## Cell division cycle-associated protein 2 (CDCA2), Homo sapiens (entries 1 to 218 of 437)

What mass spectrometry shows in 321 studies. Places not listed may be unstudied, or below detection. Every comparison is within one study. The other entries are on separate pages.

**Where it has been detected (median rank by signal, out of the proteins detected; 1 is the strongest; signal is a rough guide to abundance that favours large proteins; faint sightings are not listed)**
- chorionic villi  no. 170 of 1500 (1 study)
- CHME3 cells  no. 280 of 3800 (1 study)
- DAOY cells  no. 440 of 7000 (1 study)
- RC-K8 cells  no. 790 of 7800 (1 study)
- KBM-7 cells  no. 940 of 7500 (1 study)
- vertebra bone marrow  no. 1300 of 5400 (1 study)
- LM2 cells  no. 1700 of 7400 (1 study)
- embryonic stem cells  no. 1900 of 8000 (4 studies, 1500 to 2700)
- NCI-H929 cells  no. 2000 of 8500 (1 study)
- T-ALL cells  no. 2000 of 7500 (1 study)
- A549-ACE2 cells  no. 1800 of 6300 (1 study)
- pelvis bone marrow  no. 1700 of 5500 (1 study)
- NALM-6 cells  no. 2200 of 8100 (1 study)
- 1321N1 cells  no. 2500 of 11000 (1 study)
- vertebra  no. 1900 of 5700 (1 study)
- A549-ACE2 cells (Homo sapiens with Severe acute respiratory syndrome coronavirus 2)  no. 2000 of 6300 (1 study)
- 22Rv1 cells  no. 2000 of 6100 (2 studies, 740 to 3300)
- hCMEC/D3 cells  no. 1500 of 3200 (1 study)
- JJN-3 cells  no. 2400 of 8400 (1 study)
- MEL202 R625G-DEG cells  no. 2400 of 7900 (1 study)
- iPSC-derived neurons  no. 2200 of 6300 (2 studies, 1600 to 2700)
- skull  no. 2000 of 5100 (1 study)
- D283 Med cells  no. 2700 of 9600 (1 study)
- HL-60 cells  no. 2100 of 5900 (1 study)
- KYSE-270 cells  no. 2500 of 8300 (1 study)
- OCI-Ly1 cells  no. 2500 of 7900 (1 study)
- MOLT-4 cells  no. 2100 of 5600 (2 studies, 2000 to 2300)
- SEM cells  no. 2600 of 8100 (1 study)
- SNU-C5 cells (Homo sapiens with Escherichia coli)  no. 2800 of 9100 (1 study)
- K562 cells  no. 2500 of 7000 (16 studies, middle half 2200 to 3800)
- OPM-2 cells  no. 2700 of 8100 (1 study)
- skull bone marrow  no. 2000 of 4300 (1 study)
- HAP1 cells  no. 2600 of 7100 (10 studies, middle half 1600 to 3600)
- SNU-C5 cells  no. 2700 of 8000 (1 study)
- U937 cells  no. 2200 of 4900 (5 studies, 1800 to 3300)
- foreskin fibroblasts  no. 2900 of 9000 (1 study)
- OVCAR-8 cells  no. 2500 of 6600 (1 study)
- induced pluripotent stem cells  no. 2700 of 7500 (14 studies, middle half 2300 to 3400)
- embryoid bodies  no. 2700 of 7200 (1 study)
- COR-L24 cells  no. 3000 of 8500 (1 study)
- LP-1 cells  no. 3000 of 8100 (1 study)
- THP-1 cells  no. 2400 of 5400 (4 studies, 1200 to 2700)
- A549 cells (Homo sapiens with Simian adenovirus Y25 with Severe acute respiratory syndrome coronavirus 2)  no. 2700 of 6400 (1 study)
- cultured breast cell line  no. 2800 of 6900 (1 study)
- 451Lu cells  no. 2100 of 4000 (1 study)
- HT-29 cells  no. 2900 of 7100 (2 studies, 2100 to 3600)
- RPMI-8226 cells  no. 2300 of 4500 (2 studies, 340 to 4300)
- PANC-1 cells  no. 3100 of 8200 (2 studies, 980 to 5300)
- cancer cell lines  no. 2900 of 6900 (2 studies, 2600 to 3300)
- HUVEC-CS cells  no. 2700 of 5900 (1 study)
- U2OS cells  no. 3000 of 7000 (10 studies, middle half 2500 to 4300)
- TIG-3 cells  no. 2900 of 6700 (1 study)
- Flp-In T-REx 293 cells  no. 3300 of 8300 (1 study)
- RKO cells  no. 3100 of 7000 (5 studies, 1700 to 4700)
- glioblastoma cells  no. 3200 of 7200 (1 study)
- BeWo b30 cells  no. 2200 of 3300 (1 study)
- HCT116 cells  no. 3200 of 7100 (12 studies, middle half 2800 to 3800)
- KM12 cells  no. 2800 of 5500 (2 studies, 2100 to 3500)
- pelvis  no. 2800 of 5400 (1 study)
- iPS cells  no. 2500 of 4300 (3 studies, 2000 to 5400)
- SU.86.86 cells  no. 3400 of 7900 (1 study)
- HMC3 cells  no. 3400 of 8100 (2 studies, 2400 to 4400)
- SCC13 cells  no. 2500 of 4400 (1 study)
- OV231 cells  no. 3300 of 7200 (1 study)
- MM.1S cells  no. 3400 of 7600 (2 studies, 2200 to 4700)
- HaCaT cells (Homo sapiens with Human alphaherpesvirus 1)  no. 3100 of 5800 (1 study)
- giant cell tumor of bone cells  no. 3400 of 7000 (1 study)
- LNCaP AI cells  no. 3300 of 6700 (1 study)
- Jurkat cells  no. 3500 of 7600 (6 studies, 1900 to 5000)
- A549 cells (Homo sapiens with Influenza A virus)  no. 3800 of 8600 (1 study)
- HT-1080 cells  no. 3800 of 8500 (2 studies, 3600 to 3900)
- osteosarcoma cells  no. 3400 of 7100 (1 study)
- NT2-D1 cells  no. 2800 of 4800 (1 study)
- LS180 cells  no. 4300 of 11000 (1 study)
- Huh7 cells (Homo sapiens with Severe acute respiratory syndrome coronavirus 2)  no. 3600 of 7600 (1 study)
- SW1990 cells  no. 3500 of 7000 (1 study)
- BLM cells  no. 3700 of 7700 (1 study)
- bone marrow mesenchymal stem cells  no. 3600 of 7100 (1 study)
- BT-549 cells  no. 3600 of 7200 (2 studies, 3100 to 4200)
- Kasumi-1 cells  no. 2800 of 4200 (1 study)
- SK-MEL-147 cells  no. 3800 of 8000 (1 study)
- SK-N-BE(2) cells (Homo sapiens with Human alphaherpesvirus 3)  no. 3300 of 5600 (1 study)
- MIA PaCa-2 cells  no. 3400 of 6100 (5 studies, 2100 to 5200)
- LS1034 cells  no. 3900 of 7900 (1 study)
- NCI-H2030 cells  no. 3900 of 7900 (1 study)
- 293T cells (Homo sapiens with Severe acute respiratory syndrome coronavirus 2)  no. 3900 of 7600 (1 study)
- SW620 cells  no. 3800 of 7200 (1 study)
- ovarian clear cell carcinoma cells  no. 3500 of 6100 (1 study)
- 293T cells  no. 3900 of 7600 (1 study)
- trophectoderm-like cells  no. 4200 of 8600 (1 study)
- Burkitt lymphoma tumor  no. 3100 of 4900 (1 study)
- BT-20 cells  no. 4000 of 8100 (1 study)
- MDA-MB-468 cells  no. 4200 of 8800 (2 studies, 3800 to 4600)
- HEL92.1.7 cells  no. 3400 of 5800 (1 study)
- CD4+ T cells  no. 4000 of 7700 (2 studies, 2900 to 5000)
- pluripotent stem cells  no. 3400 of 5600 (1 study)
- fibroblasts  no. 3900 of 7200 (2 studies, 3500 to 4200)
- HEK293T cells  no. 3900 of 7300 (17 studies, middle half 3000 to 4800)
- HaCaT cells  no. 3900 of 7100 (2 studies, 3200 to 4500)
- osteoblasts  no. 3900 of 7100 (1 study)
- SIG-M5 cells  no. 3500 of 5800 (1 study)
- Hs 578T cells  no. 3500 of 5500 (1 study)
- KM12L4a cells  no. 3500 of 5600 (1 study)
- A375 cells  no. 4200 of 8000 (3 studies, 3400 to 4800)
- MCF7 cells  no. 4300 of 8300 (3 studies, 3300 to 5800)
- urothelial cells (Homo sapiens with BK polyomavirus)  no. 4100 of 7500 (1 study)
- KG-1a cells  no. 3700 of 6000 (1 study)
- fibroblasts (Homo sapiens with Human betaherpesvirus 5)  no. 4000 of 6900 (1 study)
- Huh7 cells  no. 4200 of 7600 (7 studies, 3300 to 5400)
- SK-MEL-28 cells  no. 5000 of 11000 (1 study)
- UT-7 cells  no. 3700 of 5900 (1 study)
- U1 cells (Homo sapiens with Human immunodeficiency virus 1)  no. 3900 of 6400 (1 study)
- GP2d cells  no. 3800 of 6200 (1 study)
- SK-N-BE(2) cells  no. 3600 of 5600 (1 study)
- HepG2 cells  no. 4100 of 7200 (2 studies, 3900 to 4300)
- A549 cells  no. 4000 of 6900 (13 studies, middle half 3200 to 4800)
- SCaBER cells  no. 3600 of 5400 (1 study)
- urothelial cells  no. 4200 of 7500 (1 study)
- SH-SY5Y cells  no. 4700 of 9400 (2 studies, 4200 to 5300)
- OCI-AML3 cells  no. 3800 of 6000 (1 study)
- BE(2)-C cells  no. 4200 of 7400 (1 study)
- MDA-MB-231 cells  no. 4200 of 7100 (6 studies, 2300 to 6400)
- OCI-AML2 cells  no. 3900 of 6100 (1 study)
- DU145 cells  no. 3800 of 6000 (1 study)
- UM-UC-3 cells  no. 3600 of 5200 (1 study)
- Ramos cells  no. 3700 of 5700 (2 studies, 3000 to 4500)
- T-REx-293 cells  no. 4200 of 7100 (2 studies, 3400 to 5000)
- SK-MEL-2 cells  no. 4500 of 8000 (1 study)
- PEO1 cells  no. 4000 of 6300 (1 study)
- tumor pericytes  no. 3800 of 5600 (1 study)
- prostate cancer cells  no. 4600 of 8400 (2 studies, 3500 to 5700)
- colon cancer cells  no. 4000 of 6100 (1 study)
- DLD-1 cells  no. 4800 of 8900 (3 studies, 3500 to 6100)
- HPAC cells  no. 4000 of 6100 (1 study)
- OCI-AML5 cells  no. 4000 of 5900 (1 study)
- A431 cells  no. 4600 of 7900 (1 study)
- Mast97 cells  no. 4800 of 8700 (1 study)
- NCI-H1975 cells  no. 4600 of 7900 (1 study)
- LPS141 cells  no. 4800 of 8200 (1 study)
- GAMG cells  no. 4500 of 7400 (1 study)
- HEK293 cells  no. 4600 of 7600 (16 studies, middle half 4200 to 5100)
- A549-hACE2 cells (Homo sapiens with Severe acute respiratory syndrome coronavirus 2)  no. 4300 of 6700 (1 study)
- luminal progenitor cells  no. 4100 of 5800 (1 study)
- gastric cancer cell lines  no. 4600 of 7500 (1 study)
- SW480 cells  no. 4800 of 7900 (5 studies, 3000 to 5800)
- Ishikawa cells  no. 4500 of 6800 (1 study)
- 1BR3-hTERT cells  no. 4700 of 7400 (1 study)
- OV81.2 cells  no. 4600 of 7200 (1 study)
- A549-hACE2 cells  no. 4500 of 6700 (1 study)
- renal proximal tubular epithelial cells (Homo sapiens with BK polyomavirus)  no. 4800 of 7500 (1 study)
- lymphoma cell lines  no. 5300 of 9100 (1 study)
- MelJuSo cells  no. 4500 of 6700 (1 study)
- AsPC-1 cells  no. 4600 of 6700 (1 study)
- OECM-1 cells  no. 4600 of 6700 (1 study)
- MFM223 and MDA-MB-231 cells  no. 4700 of 6900 (1 study)
- K029A cells  no. 4600 of 6600 (1 study)
- NCI-H1568 cells  no. 4800 of 7200 (1 study)
- iPSC-derived cardiomyocytes  no. 5900 of 11000 (1 study)
- Huh7 cells (Homo sapiens with MERS coronavirus)  no. 4700 of 6900 (1 study)
- MAST109 cells  no. 5300 of 8700 (1 study)
- renal proximal tubular epithelial cells  no. 5000 of 7500 (1 study)
- NB1 cells  no. 5300 of 8300 (2 studies, 4200 to 6400)
- IMR-90 cells  no. 5100 of 7500 (1 study)
- OVCAR-3 cells  no. 5500 of 8700 (2 studies, 4400 to 6700)
- cultured cancer cells  no. 5400 of 8300 (1 study)
- glioma stem cells  no. 5600 of 8500 (2 studies, 4600 to 6600)
- KCNR cells  no. 5700 of 8700 (1 study)

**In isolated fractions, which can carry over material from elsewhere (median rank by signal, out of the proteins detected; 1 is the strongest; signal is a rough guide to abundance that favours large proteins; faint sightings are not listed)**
- Huh7 cells, nucleus  no. 280 of 4200 (1 study)
- KBM-7 cells, chromatin  no. 580 of 3200 (1 study)
- RPE1 cells, chromatin  no. 810 of 4600 (1 study)
- fibroblasts, nucleus  no. 1200 of 6600 (1 study)
- fibroblasts, nucleus (Homo sapiens with Murine respirovirus)  no. 1300 of 6600 (1 study)
- HEK293 cells, chromatin  no. 1100 of 4500 (1 study)

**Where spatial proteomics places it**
- nucleus  NCI-H1975 cells, NCI-H727 cells, U2OS cells, HEK293 cells
- nucleus, including speckles  HCC827 cells, MCF7 cells, NCI-H322 cells

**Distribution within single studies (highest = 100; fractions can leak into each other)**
- esophagus cancer cell lines 100, bone cancer cell lines 89, haematopoietic and lymphoid cancer cell lines 88, autonomic ganglia cancer cell lines 73, down to pleura cancer cell lines 21
- BT-549 cells 100, HCC1187 cells 50, HCC1937 cells 48, HCC1569 cells 47, down to HCC70 cells 28
- SUM149PT cells 100, CAL-51 cells 97, HCC1143 cells 76, HCC38 cells 67, down to HCC1419 cells 42
- BT-549 cells 100, HCC1937 cells 55, HCC1599 cells 43, MDA-MB-468 cells 41, down to SUM185PE cells 25
- induced pluripotent stem cells 100, embryoid bodies 70, foreskin fibroblasts 23
- induced pluripotent stem cells 100, RKO cells 37, HT-29 cells 30
- embryonic stem cells 100, foreskin fibroblasts 49, embryoid bodies 48
- KYSE-270 cells 100, COR-L24 cells 80, SU.86.86 cells 62, TT cells 1
- induced pluripotent stem cells 100
- Jurkat cells 100, HEK293T cells 58, SK-N-AS cells 51, CAL-33 cells 43
- skull 100, vertebra 97, pelvis 48
- BLM cells 100, SK-MEL-147 cells 94, NCI-H2030 cells 92, Jurkat cells 82, down to MCF7 cells 26
- K562 cells 100, A549 cells 31, U2OS cells 23, MCF7 cells 15, down to LNCaP cells 3
- GIN8 cells 100, GIN31 cells 20
- fractions of neural stem cells: nucleus 100, whole 33, cytosol 21

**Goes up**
- human A549-ACE2 cells | DZNep vs vehicle, SARS-CoV infected | quantified only in SARS-CoV DZNep (n=4)
- primary B cells isolated from human peripheral blood and cultured | EBV infection (2 days) vs uninfected | 1.5x (n=3)
- primary B cells isolated from human peripheral blood and cultured | EBV infection (4 days) vs uninfected | 17x (n=3)
- primary B cells isolated from human peripheral blood and cultured | EBV infection (7 days) vs uninfected | 16x (n=3)
- primary B cells isolated from human peripheral blood and cultured | EBV infection (14 days) vs uninfected | 15x (n=3)
- primary B cells isolated from human peripheral blood and cultured | EBV infection (28 days) vs uninfected | 13x (n=3)
- human Flp-In T-REx HEK293 cells inducibly expressing V5-FLAG-tagged GCase or empty vector | L444P GCase overexpression vs empty vector | 1.3x (n=2)
- human HEK293T cells | chronic heat stress 39 °C for 1 day vs 37 °C, wild type | 2.9x (n=3)
- human HEK293T cells | chronic heat stress 39 °C for 4 days vs 37 °C, wild type | 1.6x (n=3)
- human HEK293T cells | chronic heat stress 39 °C for 1 day vs 37 °C, Hsp90α knockout | 1.6x (n=3)
- human HEK293T cells | MG132 vs DMSO in complete medium | 1.6x (n=4)
- human HEK293T cells | MLN4924 vs DMSO in complete medium | 1.5x (n=4)
- human HT-1080 fibrosarcoma cells | elesclomol with CuCl2 vs vehicle (DMSO) | 1.4x (n=3)
- human HT-1080 cells | NCGC-6782 (1 µM, 24 h) vs DMSO | 2.6x (n=4)
- human hTERT-RPE-1 cells synchronised with palbociclib | 6 h (S phase) vs 0 h after release from palbociclib arrest | 1.7x (n=2)
- human hTERT-RPE-1 cells synchronised with palbociclib | 10 h (G2) vs 0 h after release from palbociclib arrest | 2.5x (n=2)
- human hTERT-RPE-1 cells synchronised with palbociclib | 15 h (M/early G1) vs 0 h after release from palbociclib arrest | 3.7x (n=2)
- human induced pluripotent stem cells 201B7 vs human dermal fibroblasts HDF1388 in culture | iPSC 201B7 vs parental dermal fibroblasts | 5.2x (n=3)
- human Jurkat T cells | activation for 6 h vs unstimulated | 1.9x (n=3)
- human K029A melanoma cells | pitavastatin plus GGPP vs pitavastatin alone, in BRAF-inhibitor resistant cells | 1.7x (n=3)
- early-stage non-small cell lung cancer tumours | large cell carcinoma vs adenocarcinoma | 1.6x (n=22)
- early-stage non-small cell lung cancer tumours | large cell neuroendocrine carcinoma vs adenocarcinoma | 2.6x (n=10)
- human MDA-MB-231 triple-negative breast cancer cells | cisplatin-resistant vs cisplatin-sensitive | 1.7x (n=3)
- human MDA-MB-231 breast cancer cells | CX-5461 (18 h) vs untreated | 1.6x (n=5)
- human MEL202 uveal melanoma cells with SF3B1 R625G mutation | talazoparib (50 nM, 48 h) vs DMSO | 1.5x (n=3)
- human SW620 colorectal adenocarcinoma cells expressing HLA-A*03:01 | chemotherapy vs DMSO | 1.6x (n=3)

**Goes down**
- human 1BR3-hTERT immortalized fibroblasts | 6 Gy irradiation (48 h) vs untreated, in PBRM1 knockout cells | 3.4x (n=2)
- human A375 melanoma cells | vemurafenib (24 h) vs untreated | 2.8x (n=3)